Title: Glycine max LOC100811995 – Uncharacterized protein

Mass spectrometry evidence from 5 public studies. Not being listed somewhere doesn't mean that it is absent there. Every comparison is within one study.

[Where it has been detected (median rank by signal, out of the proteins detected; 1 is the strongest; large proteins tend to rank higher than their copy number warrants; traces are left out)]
* radicle [rank 860 of 3100 (1 study)]
* alternative protein food [rank 1300 of 4300 (1 study)]
* root [rank 1600 of 5500 (1 study)]
* leaf [rank 2600 of 7200 (1 study)]
* seed [rank 2100 of 3500 (1 study)]